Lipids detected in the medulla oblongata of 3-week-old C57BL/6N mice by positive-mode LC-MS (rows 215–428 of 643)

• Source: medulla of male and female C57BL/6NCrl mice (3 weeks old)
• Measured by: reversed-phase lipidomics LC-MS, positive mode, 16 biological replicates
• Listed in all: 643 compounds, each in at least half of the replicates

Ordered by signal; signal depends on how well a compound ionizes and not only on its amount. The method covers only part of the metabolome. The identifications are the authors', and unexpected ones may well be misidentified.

• SM 34:0;O2
• SM 18:0;O2/23:0
• PE 19:0_18:1
• PC O-40:7 or PC P-40:6
• PC 14:0_16:1
• PC 44:1
• PC 18:2_18:2
• PE O-40:6 or PE O-40:7
• PE P-40:3 or PE O-40:4
• PE O-41:4 or PE P-41:3
• PE 17:0_18:1
• DG 18:0_18:2
• TG 18:0_18:1_18:1
• HexCer 18:2;O2/22:0
• TG 14:0_16:0_18:0
• DG 24:0_18:1
• PS 38:5
• SM 42:1;O3
• SM 18:2;O2/20:0
• SM 42:0;O3
• PC 16:0_18:3
• PC 38:5
• PS 42:2
• PC 35:2
• PC 36:2
• PC O-36:6 or PC P-36:5
• SM 38:0;O3
• PE O-42:9 or PE P-42:8
• SM 43:2;O2
• SHexCer 18:1;O2/24:1;O
• HexCer 18:0;O2/24:2
• PE 16:0_22:5
• PE 17:0_20:4
• PC O-38:3 or PC P-38:2
• TG 16:0_18:0_20:1
• PE O-33:1 or PE P-33:0
• PC 34:0
• LPE 18:0
• CAR 14:0
• Sphingosine
• SHexCer 18:1;O2/22:1
• PC 32:2
• SM 43:1;O2
• PC P-38:6 or PC O-38:7
• PC 40:7
• PE P-18:1_24:1 or PE O-18:2_24:1
• DG 22:0_18:1
• PC 44:7
• PS 38:3
• PE 42:5
• PC P-38:5 or PC O-38:6
• PE 42:10
• TG 18:0_18:1_18:2
• TG 18:0_18:1_22:6
• SHexCer 18:0;O2/24:0
• Cer 18:1;O2/22:0
• DG 18:0_22:4
• PC 41:6
• PI-Cer d35:0;O
• PS 42:1
• PE 21:1
• PE P-18:0_24:5 or PE O-18:1_24:5
• PC 22:0_20:3
• PE 41:6
• DG 18:1_22:1
• PG 18:2_18:2
• PE 40:6
• PE O-35:2 or PE P-35:1
• PC 42:9
• DG 16:0_20:3
• DG 18:1_24:1
• PE 40:7
• PC 36:5
• DG 20:1_20:4
• PE 44:11
• PE 16:1_20:4
• TG 16:0_18:1_18:2
• HexCer d42:3
• PC 42:4
• SHexCer 18:1;O2/23:0
• DG 16:0_18:2
• HexCer 17:1;O3/24:0;O
• PE P-39:1 or PE O-39:2
• DG 20:0_20:4
• DG 18:1_18:2
• DG 16:0_16:0
• LPC 24:0
• PC 39:5
• PC O-40:4 or PC P-40:3
• PC O-42:4 or PC P-42:3
• HexCer 18:2;O2/18:0
• TG 18:0_22:6_22:6
• TG 16:0_18:1_20:4
• PE 40:3
• PE 36:0
• TG 16:0_16:1_18:1
• PC 36:4
• PC 39:4
• PC P-34:2 or PC O-34:3
• PC 14:0_20:4
• DG 16:0_18:0
• HexCer 18:1;O2/18:1
• PC 37:4
• PI-Cer d40:0;O
• PC O-42:6 or PC P-42:5
• TG 18:0_18:1_20:4
• LPE O-18:1 or LPE P-18:0
• PE P-18:0_22:0 or PE O-18:1_22:0
• Cer 18:0;O2/24:1
• TG 16:0_18:0_20:4
• PC 34:3
• PC 44:3
• LPC 22:6
• PC 43:1
• PC 14:0_22:6
• LPC 20:1
• PC 42:0
• HexCer 19:2;O2/24:0
• PC 40:4
• Sphinganine
• SHexCer d36:2
• PC 46:4
• BMP 22:6_22:6
• PE O-36:4 or PE P-36:3
• CAR 20:4
• HexCer d46:4
• HexCer d44:2
• DG 18:1_22:4
• TG 16:0_20:4_22:6
• Cer 18:0;O2/18:0
• LPE 18:1
• PE 42:9
• Cer 18:0;O2/23:0
• PC O-38:0
• PC 43:2
• DG 18:0_18:0
• PC 41:7
• LPE O-18:2
• PS 42:4
• TG 16:0_18:0_20:0
• PC 43:4
• PC 46:10
• TG 16:0_18:1_22:0
• PC 31:1
• TG 14:0_16:0_18:1
• SHexCer 18:1;O2/20:0;O
• PI 38:3
• LPE 20:1
• SM 40:4;O3
• TG 18:0_18:1_20:1
• Cer 18:1;O2/16:0
• PE 46:10
• Cer 18:1;O2/21:0
• LPC 20:0
• PS 40:7
• DG 16:0_22:4
• PE P-39:2 or PE O-39:3
• PC 15:0_18:2
• PS 42:6
• Cer 18:0;O2/24:0
• PC 16:0_9:0;CHO
• LPC 20:4
• TG 18:1_18:1_22:6
• SHexCer 18:1;O2/22:1;O
• Sphingosine 20:1
• PC 43:5
• LPE 17:0
• PC O-40:9 or PC P-40:8
• PE 16:1_22:6
• PI 40:4
• PS 24:0_18:1
• SM 42:4;O2
• PC 35:4
• TG 18:1_18:1_18:2
• LPE 16:0
• LPC 22:0
• SHexCer 18:1;O2/16:0
• PC 44:6
• PC 29:0
• PS 42:5
• SM 18:2;O2/16:0
• PC 32:0
• Cer 18:2;O2/20:0
• PC O-40:5 or PC P-40:4
• PC 44:9
• TG 18:1_18:1_22:0
• PE O-41:1 or PE P-41:0
• TG 58:1
• SHexCer 18:1;O2/26:1
• PC 37:3
• SM 32:1;O2
• PC 37:7
• PC 46:7
• LPE O-16:1 or LPE P-16:0
• PE 37:1
• PC 37:6
• DG 34:2
• TG 16:0_16:0_20:4
• CAR 20:1
• TG 18:0_18:0_22:6
• PE O-40:5 or PE P-40:4
• DG 18:1_26:1
• HexCer 18:1;O2/19:0
• TG 18:0_20:4_20:4
• TG 18:0_18:0_20:4
• Cer 37:1;O2
• PC 44:8
• TG 18:1_18:1_24:0
• TG 16:0_18:1_22:5
• PC 17:1_18:2
• HexCer 18:2;O2/20:0
• CAR 12:0
• PI 30:0
• TG 56:0